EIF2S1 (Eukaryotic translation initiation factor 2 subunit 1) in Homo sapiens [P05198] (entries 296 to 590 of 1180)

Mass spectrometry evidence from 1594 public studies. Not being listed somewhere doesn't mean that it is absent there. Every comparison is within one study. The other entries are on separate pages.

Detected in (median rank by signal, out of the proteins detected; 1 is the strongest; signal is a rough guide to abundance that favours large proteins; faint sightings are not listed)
• pancreatic ductal adenocarcinoma cells | rank 260 of 1400 (1 study)
• HK-2 cells | rank 460 of 4600 (2 studies, 300 to 620)
• fibroblasts (Homo sapiens with Human betaherpesvirus 5) | rank 560 of 6900 (1 study)
• BT-474 cells | rank 520 of 5800 (4 studies, 220 to 860)
• medulloblastoma | rank 590 of 7700 (2 studies, 500 to 690)
• SQ20B cells | rank 380 of 3200 (1 study)
• MDA-MB-231-LM2 cells | rank 510 of 5600 (1 study)
• THP-1 cells | rank 450 of 4400 (20 studies, middle half 370 to 550)
• CFPAC-1 cells | rank 320 of 2200 (2 studies, 280 to 350)
• HFFF-TERT fibroblasts | rank 570 of 6900 (2 studies, 520 to 610)
• LUHMES cells | rank 470 of 4700 (2 studies, 420 to 520)
• 293T cells | rank 500 of 5400 (2 studies, 420 to 590)
• hepatic stellate cells | rank 550 of 6400 (1 study)
• Calu-3 cells | rank 590 of 7400 (2 studies, 410 to 780)
• MOLM-13 cells | rank 480 of 4800 (4 studies, 410 to 560)
• mobilized peripheral blood CD34+ cells | rank 630 of 8300 (1 study)
• Ishikawa cells | rank 510 of 5400 (2 studies, 450 to 560)
• CD4+ T cells | rank 500 of 5200 (4 studies, 430 to 820)
• leukemic stem/progenitor cells | rank 610 of 7800 (1 study)
• MOLT-16 cells | rank 400 of 3400 (1 study)
• HEK293T cells (Homo sapiens with Human immunodeficiency virus 2) | rank 200 of 820 (1 study)
• 22Rv1 cells | rank 500 of 5100 (9 studies, middle half 330 to 660)
• HepAD38 cells | rank 470 of 4400 (1 study)
• SD-1 cells | rank 530 of 5700 (1 study)
• ML-2 cells | rank 540 of 5800 (1 study)
• A549-ACE2 cells (Homo sapiens with Severe acute respiratory syndrome-related coronavirus) | rank 530 of 5700 (1 study)
• OV81.2 cells | rank 600 of 7200 (1 study)
• HGEK-16 gingival keratinocytes (Homo sapiens with Aggregatibacter aphrophilus) | rank 410 of 3300 (1 study)
• pericytes | rank 570 of 6500 (1 study)
• ALL-SIL cells | rank 410 of 3300 (1 study)
• epidermis of skin equivalent | rank 430 of 3700 (1 study)
• AC16 cells (Homo sapiens with Severe acute respiratory syndrome coronavirus 2) | rank 470 of 4400 (1 study)
• SUIT-2 cells | rank 340 of 2300 (2 studies, 320 to 360)
• LNCaP cells | rank 500 of 5000 (8 studies, middle half 400 to 680)
• HSB-2 cells | rank 410 of 3300 (1 study)
• DKFZ-BT66 cells | rank 540 of 5700 (1 study)
• RD cells | rank 630 of 7700 (2 studies, 620 to 640)
• MCF7 cells | rank 460 of 4200 (37 studies, middle half 340 to 580)
• A549 cells (Homo sapiens with Severe acute respiratory syndrome coronavirus 2) | rank 460 of 4100 (4 studies, 360 to 830)
• H226 cells | rank 400 of 3100 (1 study)
• skin fibroblasts | rank 450 of 3900 (10 studies, middle half 360 to 580)
• trophectoderm stem cells | rank 390 of 3000 (1 study)
• ventricular zone | rank 360 of 2600 (1 study)
• AsPC-1 cells | rank 450 of 4000 (3 studies, 410 to 850)
• HPNE cells | rank 500 of 4900 (1 study)
• telencephalic organoids | rank 550 of 5900 (1 study)
• renal proximal tubular epithelial cells (Homo sapiens with BK polyomavirus) | rank 620 of 7500 (1 study)
• OCI-Ly1 cells | rank 640 of 7900 (1 study)
• HFE145 cells | rank 350 of 2400 (1 study)
• MEG-01 cells | rank 620 of 7300 (2 studies, 580 to 650)
• A549-ACE2 cells (Homo sapiens with Severe acute respiratory syndrome coronavirus 2) | rank 540 of 5700 (3 studies, 460 to 580)
• skin-derived mast cells | rank 460 of 4100 (1 study)
• meibomian gland carcinoma cells | rank 440 of 3800 (1 study)
• ovarian tumor | rank 620 of 7300 (3 studies, 500 to 830)
• RPMI-8226 cells | rank 570 of 6200 (2 studies, 470 to 670)
• HGEK-16 gingival keratinocytes | rank 400 of 3100 (1 study)
• BT-20 cells | rank 570 of 6000 (2 studies, 500 to 640)
• brain endothelial cells | rank 670 of 8500 (1 study)
• MEL202 R625G-DEG cells | rank 650 of 7900 (1 study)
• induced pluripotent stem cells | rank 610 of 7000 (20 studies, middle half 460 to 710)
• MM.1S cells | rank 550 of 5600 (8 studies, middle half 460 to 680)
• podocytes | rank 380 of 2700 (2 studies, 280 to 480)
• MelJuSo cells | rank 520 of 5000 (2 studies, 410 to 640)
• ME-1 cells | rank 560 of 5800 (1 study)
• glioma stem cells | rank 620 of 7000 (3 studies, 570 to 750)
• stratum corneum | rank 440 of 3500 (1 study)
• renal proximal tubular epithelial cells | rank 640 of 7500 (1 study)
• BEAS-2B cells | rank 370 of 2500 (3 studies, 310 to 700)
• A549 cells (Homo sapiens with Simian adenovirus Y25 with Severe acute respiratory syndrome coronavirus 2) | rank 590 of 6400 (1 study)
• THP-1 macrophages | rank 470 of 4000 (10 studies, middle half 430 to 530)
• CHP-212 cells | rank 330 of 1900 (1 study)
• lung endothelial cells | rank 690 of 8500 (1 study)
• UMRC-2 cells | rank 370 of 2400 (1 study)
• HT-29 cells | rank 630 of 7100 (6 studies, 340 to 950)
• mesangial cells | rank 620 of 6800 (1 study)
• HGEK-16 gingival keratinocytes (Homo sapiens with Aggregatibacter aphrophilus with Aggregatibacter actinomycetemcomitans) | rank 430 of 3300 (1 study)
• Huh7 cells (Homo sapiens with SARS coronavirus) | rank 610 of 6500 (1 study)
• microglia | rank 640 of 7200 (1 study)
• Ewing sarcoma cells | rank 650 of 7300 (1 study)
• esophagus | rank 440 of 3400 (5 studies, 420 to 810)
• HFF-1 cells | rank 520 of 4700 (4 studies, 380 to 780)
• SKM-1 cells | rank 590 of 6000 (1 study)
• AML cells | rank 580 of 5800 (4 studies, 470 to 1300)
• 92-1 cells | rank 420 of 2900 (1 study)
• H1944 cells | rank 400 of 2700 (1 study)
• CD4+CCR6+ T cells | rank 540 of 5000 (1 study)
• T2 cells | rank 530 of 4700 (1 study)
• peripheral blood leukocytes | rank 490 of 4100 (1 study)
• iPSC-derived cardiomyocyte differentiation culture | rank 510 of 4400 (1 study)
• NALM-6 cells | rank 700 of 8100 (1 study)
• HEK293T cells | rank 530 of 4700 (50 studies, middle half 410 to 710)
• SK-N-SH cells (Homo sapiens with West Nile virus) | rank 440 of 3200 (1 study)
• iPSC-derived neuronal cells | rank 680 of 7600 (1 study)
• SK-OV-3 cells | rank 490 of 3900 (5 studies, 400 to 1000)
• hTERT RPE-1 cells | rank 660 of 7100 (3 studies, 300 to 790)
• aortic endothelial cells | rank 610 of 6100 (2 studies, 590 to 630)
• iPSC-derived cardioids | rank 530 of 4600 (1 study)
• VCaP cells | rank 620 of 6300 (2 studies, 440 to 800)
• NIH:OVCAR-3 cells | rank 550 of 4900 (1 study)
• luminal progenitor cells | rank 600 of 5800 (1 study)
• HaCaT cells | rank 380 of 2300 (10 studies, middle half 290 to 500)
• WaGa cells (Homo sapiens with Merkel cell polyomavirus) | rank 510 of 4200 (1 study)
• MCF10A cells | rank 460 of 3400 (11 studies, middle half 380 to 580)
• HMEC-1 cells | rank 460 of 3300 (1 study)
• TT cells | rank 710 of 8100 (1 study)
• acute myeloid leukemia cells | rank 520 of 4300 (1 study)
• Hep3B2.1-7 cells | rank 640 of 6600 (1 study)
• vertebra bone marrow | rank 590 of 5400 (1 study)
• bone marrow mesenchymal stromal cells | rank 550 of 4800 (2 studies, 500 to 610)
• kidney endothelial cells | rank 740 of 8500 (1 study)
• NT2-D1 cells | rank 560 of 4800 (1 study)
• SGBS preadipocytes | rank 410 of 2600 (1 study)
• cortical plate | rank 410 of 2600 (1 study)
• SET-2 cells | rank 620 of 5900 (1 study)
• SK-MEL-28 cells | rank 670 of 7000 (2 studies, 500 to 850)
• H441 cells | rank 700 of 7600 (3 studies, 670 to 800)
• keratinocytes | rank 510 of 4100 (6 studies, 210 to 940)
• MDA-MB-436 cells | rank 330 of 1600 (1 study)
• bone marrow-derived mesenchymal stromal cells | rank 210 of 650 (1 study)
• cartilage chondrocytes | rank 450 of 3100 (1 study)
• ARPE-19 cells | rank 660 of 6600 (2 studies, 560 to 750)
• ovarian carcinoma | rank 540 of 4400 (1 study)
• MCF7 and T47D cells | rank 700 of 7400 (1 study)
• activated CD4+ T cells | rank 480 of 3400 (1 study)
• pancreatic ductal adenocarcinoma xenograft (Homo sapiens with Mus musculus) | rank 430 of 2800 (1 study)
• pericytes (Homo sapiens with Human immunodeficiency virus 1 with Severe acute respiratory syndrome coronavirus 2) | rank 660 of 6500 (1 study)
• OCI-AML3 cells | rank 540 of 4300 (3 studies, 280 to 600)
• epithelial cells | rank 440 of 2900 (1 study)
• mesenchymal stem cells | rank 570 of 4800 (4 studies, 360 to 930)
• KMS-34 cells | rank 560 of 4700 (1 study)
• pelvis bone marrow | rank 610 of 5500 (1 study)
• Huh-7 Lunet cells | rank 430 of 2700 (1 study)
• HPAC cells | rank 400 of 2400 (3 studies, 390 to 700)
• GP2d cells | rank 650 of 6200 (1 study)
• adipose-derived stem cells | rank 460 of 3100 (1 study)
• RT-112 cells | rank 420 of 2600 (2 studies, 360 to 480)
• HEL cells | rank 620 of 5500 (1 study)
• SK-N-SH cells (Homo sapiens with Japanese encephalitis virus) | rank 470 of 3200 (1 study)
• neural progenitor cells | rank 520 of 4000 (6 studies, 210 to 1100)
• cardiac endothelial cells | rank 760 of 8400 (1 study)
• lung tumor | rank 570 of 4700 (5 studies, 290 to 920)
• rectal cancer | rank 530 of 4000 (1 study)
• myoblasts (Homo sapiens with Zika virus) | rank 480 of 3300 (1 study)
• coronary artery endothelial cells | rank 530 of 3900 (4 studies, 400 to 600)
• naive B cells | rank 480 of 3300 (2 studies, 450 to 520)
• coronary artery smooth muscle cells | rank 510 of 3600 (2 studies, 350 to 660)
• Caki-1 cells | rank 400 of 2200 (3 studies, 310 to 440)
• articular chondrocytes | rank 720 of 7200 (1 study)
• OMM2.3 cells | rank 490 of 3300 (1 study)
• Caco-2 cells | rank 570 of 4500 (7 studies, 180 to 1200)
• dermal lymphatic endothelial cells | rank 580 of 4600 (1 study)
• NB4 cells | rank 600 of 4900 (2 studies, 480 to 710)
• internal thoracic artery endothelial cells | rank 470 of 3000 (1 study)
• HepG2 cells | rank 650 of 5800 (21 studies, middle half 380 to 830)
• Panc 10.05 cells | rank 630 of 5500 (1 study)
• liver metastasis | rank 720 of 7000 (1 study)
• RCC4 cells | rank 680 of 6300 (1 study)
• WI-38 cells | rank 430 of 2500 (1 study)
• induced neurons | rank 660 of 5900 (5 studies, 510 to 1900)
• pancreatic stroma | rank 380 of 2000 (1 study)
• vertebra | rank 650 of 5700 (1 study)
• Hs 766T cells | rank 420 of 2400 (2 studies, 400 to 440)
• embryonic stem cells | rank 720 of 7100 (6 studies, 510 to 2800)
• pericytes (Homo sapiens with Severe acute respiratory syndrome coronavirus 2) | rank 700 of 6500 (1 study)
• iPSC-derived astrocytes (Homo sapiens with JC polyomavirus) | rank 750 of 7600 (1 study)
• NCI-H660 cells | rank 840 of 9500 (1 study)
• melanoma | rank 740 of 7300 (3 studies, 380 to 1000)
• ES-2 cells | rank 600 of 4800 (1 study)
• neuroblastoma cells | rank 340 of 1600 (3 studies, 310 to 550)
• myoblasts | rank 450 of 2700 (2 studies, 420 to 480)
• OKF6/TERT1 cells | rank 560 of 4100 (1 study)
• low-density neutrophils | rank 500 of 3200 (1 study)
• retinal pigment epithelium | rank 740 of 7100 (1 study)
• bronchial epithelial cells (Homo sapiens with Severe acute respiratory syndrome coronavirus 2) | rank 640 of 5400 (1 study)
• intermediate monocytes | rank 570 of 4100 (1 study)
• Tig120 fibroblasts | rank 520 of 3500 (1 study)
• NB1 cells | rank 810 of 8300 (2 studies)
• olfactory neuroepithelial cells | rank 480 of 2900 (1 study)
• colon organoids | rank 510 of 3300 (3 studies, 420 to 800)
• 786-O cells | rank 410 of 2200 (1 study)
• triple-negative breast cancer cells | rank 420 of 2300 (1 study)
• cancer-associated fibroblasts | rank 730 of 6700 (2 studies, 610 to 850)
• iPSC-derived neural cells | rank 810 of 8300 (1 study)
• colon goblet cells | rank 730 of 6800 (1 study)
• HFF-1 cells (Homo sapiens with Monkeypox virus) | rank 490 of 3000 (1 study)
• iPSC-derived retinal pigment epithelium | rank 780 of 7600 (1 study)
• ovarian clear cell carcinoma cells | rank 700 of 6100 (1 study)
• 2102Ep cells | rank 510 of 3200 (1 study)
• H9 embryonic stem cells | rank 610 of 4600 (1 study)
• embryoid bodies | rank 770 of 7200 (1 study)
• QH cells | rank 540 of 3500 (1 study)
• iPSC-derived midbrain dopaminergic neurons | rank 750 of 6800 (2 studies, 650 to 840)
• 1BR3-hTERT cells | rank 790 of 7400 (1 study)
• K029A cells | rank 740 of 6600 (1 study)
• SEM cells | rank 830 of 8100 (1 study)
• glioblastoma | rank 540 of 3400 (8 studies, middle half 450 to 620)
• epidermal keratinocytes | rank 500 of 2900 (3 studies, 450 to 1600)
• myotubes | rank 460 of 2500 (3 studies, 290 to 810)
• pelvis | rank 680 of 5400 (1 study)
• MKL-1 cells (Homo sapiens with Merkel cell polyomavirus) | rank 580 of 3900 (1 study)
• iPSC-derived cortical neurons | rank 680 of 5500 (2 studies, 650 to 720)
• intestinal epithelial cell monolayers | rank 680 of 5500 (1 study)
• T-ALL cells | rank 640 of 4800 (2 studies, 64 to 1200)
• NCH82 cells | rank 470 of 2600 (1 study)
• GSC456 glioblastoma stem cells | rank 780 of 7000 (1 study)
• liver endothelial cells | rank 860 of 8400 (1 study)
• colorectal adenoma | rank 670 of 5200 (2 studies, 470 to 880)
• pancreatic stellate cells | rank 490 of 2800 (2 studies, 400 to 580)
• double-positive cells | rank 710 of 5800 (1 study)
• granulosa cells | rank 590 of 4000 (4 studies, 480 to 810)
• Purkinje cells | rank 540 of 3400 (1 study)
• iPSC-derived endothelial cells | rank 770 of 6700 (1 study)
• Capan-2 cells | rank 460 of 2400 (3 studies, 420 to 500)
• bronchial epithelial cells (Homo sapiens with Severe acute respiratory syndrome-related coronavirus) | rank 700 of 5400 (1 study)
• midbrain organoids | rank 620 of 4400 (2 studies, 550 to 700)
• SK-N-SH cells | rank 540 of 3300 (1 study)
• SK-BR-3 cells | rank 710 of 5600 (3 studies, 500 to 1100)
• tumor | rank 750 of 6200 (1 study)
• pancreatic duct-like organoids | rank 680 of 5200 (2 studies, 640 to 730)
• cortical organoids | rank 660 of 4800 (5 studies, 410 to 930)
• SeAx cells | rank 560 of 3500 (1 study)
• bronchial epithelial cells | rank 580 of 3700 (3 studies, 400 to 590)
• cardiac fibroblasts | rank 540 of 3200 (2 studies, 420 to 660)
• hTERT-BJ-5ta fibroblasts | rank 460 of 2300 (1 study)
• UPMD2 cells | rank 540 of 3200 (1 study)
• testicular peritubular cells | rank 490 of 2600 (2 studies, 440 to 530)
• endothelial cells | rank 500 of 2700 (2 studies, 430 to 570)
• RPE1 cells | rank 530 of 3000 (5 studies, 220 to 870)
• thyroid gland | rank 610 of 4000 (3 studies, 480 to 880)
• blood outgrowth endothelial cells | rank 880 of 8300 (1 study)
• hippocampal graft (Homo sapiens with Mus musculus) | rank 850 of 7600 (1 study)
• PLB-985 cells | rank 750 of 5900 (1 study)
• MRC-5 cells (Homo sapiens with Simian adenovirus Y25 with Severe acute respiratory syndrome coronavirus 2) | rank 750 of 5900 (1 study)
• EBC-1 cells | rank 690 of 5000 (2 studies, 620 to 760)
• HFE cells | rank 400 of 1700 (1 study)
• PANC-1 and stellate cell co-culture | rank 460 of 2200 (1 study)
• HCC1937 cells | rank 620 of 4100 (1 study)
• NCI-H292 cells | rank 440 of 2000 (1 study)
• Caki-2 cells | rank 450 of 2100 (2 studies, 350 to 540)
• embryo | rank 340 of 1200 (1 study)
• breast tumor | rank 560 of 3200 (9 studies, middle half 500 to 600)
• CaOV3 cells | rank 700 of 5000 (1 study)
• C-33 A cells | rank 360 of 1400 (1 study)
• neurons | rank 750 of 5800 (1 study)
• gingival fibroblasts (Homo sapiens with Human alphaherpesvirus 1) | rank 710 of 5200 (1 study)
• HCCLM3 cells | rank 760 of 5800 (1 study)
• skeletal muscle myotubes | rank 580 of 3400 (2 studies, 350 to 810)
• aortic smooth muscle cells | rank 720 of 5300 (1 study)
• iPSC-derived cardiac cells | rank 820 of 6800 (1 study)
• OSU-CLL cells | rank 290 of 840 (1 study)
• induced regulatory T cells | rank 590 of 3500 (1 study)
• monocyte-derived mature dendritic cells | rank 620 of 3900 (1 study)
• HCA2 fibroblasts | rank 440 of 2000 (1 study)
• mammary epithelial and breast cancer cell lines | rank 660 of 4300 (1 study)
• HCC827 cells | rank 670 of 4500 (2 studies, 560 to 790)
• primary hepatocytes | rank 700 of 4900 (3 studies, 680 to 850)
• myospheres | rank 500 of 2500 (1 study)
• iPSC-derived cardiomyocytes | rank 680 of 4600 (8 studies, middle half 600 to 740)
• MKN45 cells | rank 500 of 2400 (1 study)
• low-grade serous ovarian carcinoma cell lines | rank 750 of 5500 (1 study)
• C1R cells | rank 480 of 2200 (1 study)
• iPSC-derived neurons | rank 840 of 6800 (6 studies, 140 to 980)
• peripheral blood leukemia cells | rank 770 of 5600 (3 studies, 710 to 830)
• brain organoids (Homo sapiens with Oropouche virus) | rank 740 of 5200 (1 study)
• type 2 skeletal muscle fibers | rank 450 of 1900 (1 study)
• jejunal mucosa | rank 830 of 6400 (1 study)
• bone marrow mesenchymal progenitor cells | rank 610 of 3500 (1 study)
• monocyte-derived mature dendritic cells (Homo sapiens with Human alphaherpesvirus 2) | rank 650 of 3900 (1 study)
• choroid plexus organoids | rank 830 of 6300 (1 study)
• glioblastoma stem cells | rank 560 of 2900 (2 studies, 260 to 870)
• BT12 cells | rank 510 of 2400 (1 study)
• NCI-H929 cells | rank 970 of 8500 (1 study)
• transplanted colon organoids | rank 720 of 4700 (1 study)
• KGN cells | rank 670 of 4100 (3 studies, 660 to 670)
• 3D bone model | rank 610 of 3300 (1 study)
• cerebral organoids | rank 780 of 5400 (9 studies, middle half 500 to 850)
• type 1 skeletal muscle fibers | rank 460 of 1900 (1 study)
• tumor interstitial fluid | rank 500 of 2200 (1 study)
• exocrine pancreas parenchyma | rank 530 of 2500 (1 study)
• dermal fibroblasts | rank 780 of 5300 (10 studies, middle half 490 to 890)
• pancreatic tumor epithelium | rank 600 of 3200 (1 study)
• MRC-5 cells | rank 630 of 3500 (3 studies, 530 to 800)
• blood | rank 500 of 2200 (2 studies, 370 to 630)
• iPSC-derived dopaminergic neurons | rank 1000 of 8800 (1 study)
• bone marrow stromal cells | rank 570 of 2800 (2 studies, 400 to 740)
• liver spheroids | rank 830 of 5900 (1 study)
• synovial membrane | rank 900 of 7000 (1 study)
• peripheral blood AML blasts | rank 800 of 5500 (1 study)
• lung microvascular endothelial cells | rank 730 of 4600 (1 study)
• KM12L4a cells | rank 820 of 5600 (1 study)
• PeTa cells | rank 660 of 3700 (1 study)
• colorectal cancer organoids | rank 740 of 4600 (4 studies, 200 to 1100)
• HCC38 cells | rank 340 of 960 (1 study)
• macrophages | rank 660 of 3600 (2 studies, 540 to 770)
• pancreatic tumor | rank 780 of 5100 (4 studies, 600 to 1000)